Macaca fascicularis Tumor protein p63 regulated 1 like (TPRG1L)

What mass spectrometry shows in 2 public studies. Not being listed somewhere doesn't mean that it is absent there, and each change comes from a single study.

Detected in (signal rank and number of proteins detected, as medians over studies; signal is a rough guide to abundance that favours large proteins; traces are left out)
- cerebral cortex; #2200 of 5300 (1 study)
- spinal cord; #2600 of 5200 (1 study)

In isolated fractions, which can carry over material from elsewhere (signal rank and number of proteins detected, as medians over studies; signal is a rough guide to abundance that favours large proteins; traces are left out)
- cerebral cortex, synaptosomes; #1400 of 7900 (1 study)